== Clostridioides difficile Rubrerythrin (rbr) [Q18A24] ==

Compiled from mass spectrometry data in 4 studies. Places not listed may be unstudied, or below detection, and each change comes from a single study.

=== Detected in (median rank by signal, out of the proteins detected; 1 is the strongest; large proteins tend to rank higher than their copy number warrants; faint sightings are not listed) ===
cultured cells | no. 6 of 1600 (3 studies, 1 to 9)
cultured cells (Clostridioides difficile with Agathobacter rectalis) | no. 26 of 1700 (1 study)

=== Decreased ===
spores vs vegetative cells — spores of Clostridioides difficile 630 vs vegetative cells of Clostridioides difficile 630 grown in culture — 3-fold (n=3)